Equus caballus GNAO1 guanine nucleotide binding protein (G protein), alpha activating activity polypeptide O

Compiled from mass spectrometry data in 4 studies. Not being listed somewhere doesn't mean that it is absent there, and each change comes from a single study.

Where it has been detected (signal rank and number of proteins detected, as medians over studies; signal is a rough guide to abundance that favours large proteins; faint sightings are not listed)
• endometrium | no. 140 of 2000 (1 study)
• right atrium | no. 980 of 3900 (2 studies, 700 to 1300)
• left atrium | no. 1000 of 3800 (2 studies, 810 to 1200)
• right ventricle | no. 1100 of 4600 (1 study)
• left ventricle | no. 1400 of 3600 (2 studies)
• articular cartilage | no. 2000 of 3000 (1 study)